# Exosome complex component MTR3 (EXOSC6), Homo sapiens [Q5RKV6] (entries 1 to 238 of 714)

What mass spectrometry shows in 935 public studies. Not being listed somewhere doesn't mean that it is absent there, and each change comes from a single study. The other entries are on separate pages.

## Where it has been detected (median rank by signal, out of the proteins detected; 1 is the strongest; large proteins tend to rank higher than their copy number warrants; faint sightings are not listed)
* jejunal enteroids: no. 310 of 6700 (1 study)
* HMC3 cells: no. 720 of 8100 (2 studies, 670 to 780)
* blastocyst: no. 720 of 5800 (1 study)
* QBI-293 cells: no. 790 of 7000 (1 study)
* KM12 cells: no. 780 of 6700 (1 study)
* A431 cells: no. 860 of 7900 (3 studies, 700 to 2000)
* HEK293T cells (Homo sapiens with Human immunodeficiency virus 2): no. 290 of 820 (1 study)
* Flp-In 293 cells: no. 990 of 7700 (1 study)
* prostate cancer organoids: no. 1000 of 7100 (1 study)
* lung adenocarcinoma cells: no. 1000 of 7100 (2 studies, 510 to 1500)
* Flp-In T-REx 293 cells: no. 1100 of 8300 (1 study)
* PSN1 cells: no. 1200 of 8900 (1 study)
* OE33 cells: no. 910 of 5500 (1 study)
* A2780 cells: no. 1100 of 7300 (3 studies, 1000 to 2400)
* EGI-1 cells: no. 960 of 5800 (1 study)
* KYSE-270 cells: no. 1200 of 8300 (1 study)
* neural stem cells: no. 1200 of 8400 (2 studies, 1000 to 1400)
* HEK293T cells (Homo sapiens with Human immunodeficiency virus 1): no. 380 of 800 (1 study)
* anterior lens capsule: no. 1000 of 5500 (1 study)
* SK-MEL-147 cells: no. 1300 of 8000 (1 study)
* jejunal mucosa: no. 1100 of 6400 (1 study)
* H1299 cells: no. 1300 of 7300 (3 studies, 930 to 2700)
* OPM-2 cells: no. 1300 of 8100 (1 study)
* CD4+ T cells: no. 1300 of 7700 (3 studies, 850 to 1500)
* lymphoma cell lines: no. 1500 of 9100 (1 study)
* MelJuSo cells: no. 1100 of 5000 (2 studies, 860 to 1400)
* SU-DIPGXIII cells: no. 810 of 2600 (1 study)
* Huh7 cells: no. 1400 of 7300 (10 studies, middle half 1200 to 1900)
* mobilized peripheral blood CD34+ cells: no. 1500 of 8300 (1 study)
* trophectoderm-like cells: no. 1500 of 8600 (1 study)
* LP-1 cells: no. 1500 of 8100 (1 study)
* VL-17A cells: no. 1300 of 6100 (1 study)
* hESC-derived organoids: no. 1400 of 7200 (1 study)
* neural progenitor cells: no. 1400 of 7300 (3 studies, 1300 to 1600)
* SK-N-BE(2) cells: no. 1400 of 6600 (2 studies, 870 to 1900)
* Merkel cell carcinoma xenograft tumor (Homo sapiens with Mus musculus): no. 1800 of 11000 (1 study)
* LUHMES cells: no. 1200 of 4700 (2 studies, 1000 to 1300)
* EA.hy926 cells: no. 1500 of 7900 (2 studies, 1400 to 1600)
* pancreatic cancer cell lines: no. 1000 of 3500 (1 study)
* leukemic stem/progenitor cells: no. 1600 of 7800 (1 study)
* HEK293A cells: no. 1200 of 4400 (1 study)
* H441 cells: no. 1500 of 7600 (3 studies, 1300 to 1700)
* aortic endothelial cells: no. 1600 of 8600 (1 study)
* T-REx-293 cells: no. 1500 of 7100 (2 studies, 1100 to 1900)
* ventricular zone: no. 910 of 2600 (1 study)
* H1792 cells: no. 960 of 2900 (1 study)
* A375R cells: no. 1400 of 5600 (1 study)
* SW480 cells: no. 1500 of 6700 (8 studies, middle half 1100 to 2300)
* BLM cells: no. 1600 of 7700 (1 study)
* HUVEC-CS cells: no. 1400 of 5900 (1 study)
* JeKo-1 cells: no. 1400 of 5500 (1 study)
* glioma stem cells: no. 1700 of 8500 (2 studies, 1200 to 2200)
* H460 cells: no. 1300 of 4800 (2 studies, 1200 to 1400)
* induced pluripotent stem cells: no. 1600 of 7300 (17 studies, middle half 1500 to 2000)
* DU145 cells: no. 1500 of 6200 (2 studies, 1100 to 1900)
* SaOS-2 cells: no. 1400 of 5400 (2 studies, 570 to 2300)
* NCI-H23 cells: no. 1400 of 5400 (2 studies, 1000 to 1800)
* KBM-7 cells: no. 1700 of 7500 (1 study)
* SK-MEL-2 cells: no. 1600 of 6600 (1 study)
* iPSC-derived cardiac cells: no. 1600 of 6800 (1 study)
* BEAS-2B cells: no. 1400 of 5100 (2 studies, 990 to 1800)
* brain endothelial cells: no. 1800 of 8500 (1 study)
* HCT-15 cells: no. 1500 of 5900 (2 studies, 1000 to 2000)
* RMG-1 cells: no. 1000 of 2500 (1 study)
* MV4-11 cells: no. 1600 of 6300 (6 studies, 680 to 2300)
* HEK293T cells: no. 1400 of 5200 (45 studies, middle half 1100 to 1800)
* breast cell lines: no. 980 of 2300 (1 study)
* OVCAR-8 cells: no. 1600 of 6000 (3 studies, 1500 to 2900)
* lung endothelial cells: no. 1900 of 8500 (1 study)
* bone marrow mesenchymal stem cells: no. 1500 of 5500 (2 studies, 940 to 2100)
* MIA PaCa-2 cells: no. 1600 of 6100 (9 studies, middle half 1400 to 2700)
* RKO cells: no. 1500 of 5200 (9 studies, middle half 1300 to 2000)
* DKFZ-BT40 cells: no. 1500 of 5600 (1 study)
* prostate cancer cells: no. 1900 of 8400 (2 studies, 1800 to 1900)
* MDA-MB-435 cells: no. 920 of 2000 (1 study)
* melanoma: no. 1800 of 7300 (3 studies, 1500 to 2600)
* OCI-AML2 cells: no. 1500 of 5200 (2 studies, 1200 to 1900)
* liver sinusoidal endothelial cells: no. 1700 of 6800 (1 study)
* EBC-1 cells: no. 1500 of 5000 (2 studies, 990 to 2000)
* HAP1 cells: no. 1700 of 7000 (10 studies, middle half 1400 to 2000)
* U-87 MG cells: no. 1900 of 7900 (2 studies, 1600 to 2100)
* 143B cells: no. 1400 of 4500 (1 study)
* telencephalic organoids: no. 1600 of 5900 (1 study)
* kidney endothelial cells: no. 1900 of 8500 (1 study)
* 1321N1 cells: no. 2200 of 11000 (1 study)
* OECM-1 cells: no. 1700 of 6700 (1 study)
* HEK293 cells: no. 1600 of 6000 (46 studies, middle half 1300 to 2100)
* CD34+ hematopoietic stem/progenitor cells: no. 1800 of 7000 (1 study)
* AMO-1 cells: no. 1300 of 3900 (2 studies, 880 to 1800)
* SF188 cells: no. 1100 of 2800 (1 study)
* SW620 cells: no. 1800 of 6700 (4 studies, 1500 to 2500)
* embryonic stem cells: no. 1800 of 7100 (6 studies, 1200 to 3600)
* K562 cells: no. 1700 of 5900 (21 studies, middle half 1100 to 2600)
* AC16 cells: no. 1700 of 6500 (2 studies, 1600 to 1900)
* MEG-01 cells: no. 1900 of 7300 (2 studies, 1300 to 2400)
* MD55A3 cells: no. 1900 of 7700 (1 study)
* 293T cells (Homo sapiens with Severe acute respiratory syndrome coronavirus 2): no. 1900 of 7600 (1 study)
* HEK293 Flp-In cells: no. 2000 of 8400 (1 study)
* A549 cells (Homo sapiens with Influenza B virus): no. 1600 of 5300 (1 study)
* HepAD38 cells: no. 1500 of 4400 (1 study)
* NCI-H1975 cells: no. 2000 of 7900 (1 study)
* CD8+ T cells: no. 1200 of 2800 (2 studies, 810 to 1500)
* HSC-6 cells: no. 1300 of 3200 (1 study)
* HMy2.C1R cells: no. 2000 of 7700 (1 study)
* TEX cells: no. 1800 of 6800 (1 study)
* osteosarcoma cells: no. 1900 of 7100 (1 study)
* cardiac endothelial cells: no. 2100 of 8400 (1 study)
* granulosa cells: no. 1700 of 5700 (1 study)
* Huh1 cells: no. 1700 of 5900 (2 studies, 1100 to 2300)
* T2 cells: no. 1500 of 4700 (1 study)
* MFM223 and MDA-MB-231 cells: no. 1900 of 6900 (1 study)
* JHOC-5 cells: no. 1900 of 6900 (2 studies, 1000 to 2700)
* medulloblastoma tumor: no. 2100 of 8300 (1 study)
* medulloblastoma: no. 2000 of 7700 (2 studies)
* A375 cells: no. 1800 of 6000 (13 studies, middle half 1400 to 2000)
* ERα-CALUX cells: no. 1600 of 4700 (1 study)
* HepG2 cells: no. 1700 of 5800 (19 studies, middle half 1400 to 2300)
* SH-SY5Y cells: no. 2000 of 7500 (13 studies, middle half 1600 to 2500)
* DAOY cells: no. 1800 of 5900 (2 studies, 1600 to 2000)
* endothelial colony forming cells: no. 2100 of 8300 (1 study)
* Jurkat cells: no. 1900 of 6500 (13 studies, middle half 1600 to 2200)
* SU.86.86 cells: no. 2100 of 7900 (1 study)
* TIG-3 cells: no. 1900 of 6700 (1 study)
* H9 embryonic stem cells: no. 1600 of 4600 (1 study)
* LS1034 cells: no. 2100 of 7900 (1 study)
* liver endothelial cells: no. 2100 of 8400 (1 study)
* SCC13 cells: no. 1500 of 4400 (1 study)
* Huh7 cells (Homo sapiens with SARS coronavirus): no. 1900 of 6500 (1 study)
* Burkitt lymphoma tumor: no. 1600 of 4900 (1 study)
* BJ-5ta cells: no. 1900 of 6400 (1 study)
* SW1463 cells: no. 2200 of 8600 (1 study)
* MUTZ-3 cells: no. 1500 of 4200 (1 study)
* A1847 cells: no. 1600 of 4400 (1 study)
* colon cancer cells: no. 1800 of 6100 (1 study)
* BE(2)-C cells: no. 1700 of 5400 (2 studies, 1400 to 2000)
* LX-2 cells: no. 2000 of 7300 (2 studies, 1600 to 2400)
* tumor pericytes: no. 1800 of 5600 (1 study)
* DKFZ-BT66 cells: no. 1800 of 5700 (1 study)
* LS180 cells: no. 2500 of 11000 (1 study)
* OCI-AML5 cells: no. 1800 of 5900 (1 study)
* H1688 cells: no. 1100 of 2200 (1 study)
* SNU-387 cells: no. 1900 of 6300 (2 studies, 1800 to 2000)
* hCMEC/D3 cells: no. 1800 of 5500 (2 studies, 1600 to 2000)
* iPSC-derived neurons: no. 2000 of 6900 (5 studies, 1000 to 5100)
* giant cell tumor of bone cells: no. 2000 of 7000 (1 study)
* iPSC-derived cardiomyocytes: no. 1900 of 6100 (6 studies, 630 to 3200)
* iPSC-derived midbrain progenitor cells: no. 2000 of 6700 (1 study)
* neuroepithelial stem cells: no. 1400 of 3200 (1 study)
* 1411H cells: no. 1100 of 2100 (1 study)
* KG-1 cells: no. 1900 of 6000 (1 study)
* SCC-25 cells: no. 1400 of 3300 (1 study)
* embryoid bodies: no. 2100 of 7200 (1 study)
* cortical plate: no. 1200 of 2600 (1 study)
* U2OS cells: no. 1800 of 5400 (17 studies, middle half 1400 to 2800)
* U251 cells: no. 1800 of 5400 (3 studies, 1500 to 2200)
* KM12SM cells: no. 2000 of 6700 (1 study)
* T cells: no. 1600 of 4200 (6 studies, 1400 to 2400)
* SEM cells: no. 2200 of 8100 (1 study)
* gastric cancer cell lines: no. 2100 of 7500 (1 study)
* MOLT-4 cells: no. 1800 of 5600 (2 studies, 1500 to 2200)
* iPSC-derived dopaminergic neurons: no. 2300 of 8800 (1 study)
* 293T cells: no. 1800 of 5400 (2 studies, 1700 to 1900)
* AML blasts: no. 1900 of 5800 (2 studies, 1600 to 2200)
* mesenchymal stem cells: no. 2100 of 7200 (2 studies, 2000 to 2200)
* 22Rv1 cells: no. 1800 of 5100 (9 studies, middle half 1200 to 2300)
* blood outgrowth endothelial cells: no. 2300 of 8300 (1 study)
* SUP-T1 cells: no. 1300 of 2700 (2 studies, 1200 to 1400)
* SiHa cells (Homo sapiens with Human papillomavirus type 16): no. 1600 of 3900 (1 study)
* MDA-MB-231-LM2 cells: no. 1900 of 5600 (1 study)
* jejunal enterocytes: no. 2000 of 6200 (1 study)
* Kasumi-1 cells: no. 1700 of 4500 (3 studies, 1200 to 2000)
* pluripotent stem cells: no. 1900 of 5600 (1 study)
* HCT116 cells: no. 1900 of 5600 (30 studies, middle half 1600 to 2300)
* THP-1 cells: no. 1800 of 5000 (16 studies, middle half 1500 to 2300)
* KG-1a cells: no. 2000 of 6000 (1 study)
* HL-60 cells: no. 1900 of 5700 (3 studies, 730 to 2600)
* UM-UC-3 cells: no. 1700 of 4100 (2 studies, 1100 to 2200)
* imBMEP-A cells: no. 1500 of 3500 (1 study)
* dermal microvascular endothelial cells: no. 2100 of 6700 (2 studies, 2000 to 2200)
* SQ20B cells: no. 1500 of 3200 (1 study)
* MCF-7 cells: no. 2000 of 6100 (22 studies, middle half 1500 to 2500)
* MOLM-13 cells: no. 2000 of 5800 (3 studies, 750 to 2200)
* RD cells: no. 2300 of 7700 (2 studies)
* LNCaP-abl cells: no. 1200 of 1900 (1 study)
* MCF10A cells: no. 2100 of 6300 (7 studies, 1700 to 3200)
* JSQ-3 cells: no. 1500 of 3300 (1 study)
* CHLA-266 cells: no. 1400 of 2700 (1 study)
* IMR-90 cells: no. 2300 of 7500 (1 study)
* SIG-M5 cells: no. 2000 of 5800 (1 study)
* KM12C cells: no. 2200 of 6800 (1 study)
* peripheral blood mononuclear cells: no. 2100 of 5900 (3 studies, 1000 to 3200)
* CCRF-CEM cells: no. 1600 of 3600 (1 study)
* melanoma tumor: no. 1400 of 2700 (1 study)
* RPMI-8226 cells: no. 2100 of 6200 (2 studies, 2000 to 2300)
* A549 cells: no. 2200 of 6300 (24 studies, middle half 1900 to 2700)
* MDA-MB-231 cells: no. 1900 of 4700 (34 studies, middle half 1500 to 2100)
* ABC-1 cells: no. 1600 of 3300 (1 study)
* A549-ACE2 cells: no. 2100 of 5700 (3 studies, 1800 to 3400)
* T24 cells: no. 1800 of 4400 (4 studies, 680 to 2700)
* SET-2 cells: no. 2100 of 5900 (1 study)
* HT-1080 cells: no. 1900 of 5000 (5 studies, 1300 to 2200)
* SUM159PT cells: no. 2000 of 5600 (5 studies, 1300 to 3500)
* BeWo b30 cells: no. 1700 of 4000 (1 study)
* neurons: no. 2100 of 5800 (1 study)
* A549-ACE2 cells (Homo sapiens with Severe acute respiratory syndrome coronavirus 2): no. 2100 of 5700 (3 studies, 1800 to 3500)
* CD8+ CAR-T cells: no. 2200 of 6400 (1 study)
* HEL92.1.7 cells: no. 2100 of 5800 (1 study)
* brain microvascular endothelial cells: no. 1900 of 4900 (5 studies, 1700 to 2500)
* neural stem cell spheroids: no. 1400 of 2600 (1 study)
* LPS141 cells: no. 2200 of 6600 (1 study)
* cultured cancer cells: no. 2500 of 8300 (1 study)
* double-positive cells: no. 2100 of 5800 (1 study)
* peripheral blood AML blasts: no. 2100 of 5500 (1 study)
* H292 cells: no. 1100 of 1700 (1 study)
* VM-Cub-1 cells: no. 1400 of 2400 (1 study)
* AGS cells: no. 2000 of 5300 (3 studies, 1500 to 2500)
* SK-N-SH cells (Homo sapiens with West Nile virus): no. 1600 of 3200 (1 study)
* colon organoids: no. 2400 of 7500 (1 study)
* hepatic progenitor cells: no. 1600 of 3400 (1 study)
* MO3.13 cells: no. 1400 of 2400 (2 studies, 650 to 2100)
* HUVEC: no. 2300 of 6500 (5 studies, 1700 to 3100)
* memory T cells: no. 2100 of 5500 (1 study)
* A549-ACE2 cells (Homo sapiens with Severe acute respiratory syndrome-related coronavirus): no. 2100 of 5700 (1 study)
* Huh7 xenograft tumor (Homo sapiens with Mus musculus): no. 1900 of 4400 (1 study)
* stratum corneum: no. 1700 of 3500 (1 study)
* SK-N-BE(2) cells (Homo sapiens with Human alphaherpesvirus 3): no. 2100 of 5600 (1 study)
* Hs 578T cells: no. 2200 of 5800 (1 study)
* SKM-1 cells: no. 2200 of 6000 (1 study)
* CuFi-5 cells: no. 1700 of 3700 (1 study)
* epidermis: no. 1500 of 2600 (1 study)
* MM.1S cells: no. 2100 of 5600 (8 studies, middle half 1900 to 2500)
* LNCaP cells: no. 2200 of 6000 (7 studies, 1300 to 3500)
* iPSC-derived podocytes: no. 1700 of 3400 (1 study)
* LN-229 cells: no. 1500 of 2900 (1 study)
* chronic lymphocytic leukemia cells: no. 1800 of 3800 (3 studies, 1000 to 1900)
* NCI-H2030 cells: no. 2200 of 5600 (2 studies, 1900 to 2400)
* Huh7 cells (Homo sapiens with Severe acute respiratory syndrome coronavirus 2): no. 2200 of 5900 (2 studies, 2000 to 2500)
* OV231 cells: no. 2400 of 7200 (1 study)